Aedes aegypti AaeL_AAEL007799 – AAEL007799-PA

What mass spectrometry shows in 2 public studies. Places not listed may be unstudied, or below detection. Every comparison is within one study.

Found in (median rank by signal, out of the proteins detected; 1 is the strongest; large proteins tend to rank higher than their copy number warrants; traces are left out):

* midgut; no. 800 of 2900 (1 study)
* Aag-2 cells; no. 620 of 1400 (1 study)
* Aag-2 cells (Aedes aegypti with Chikungunya virus); no. 770 of 1300 (1 study)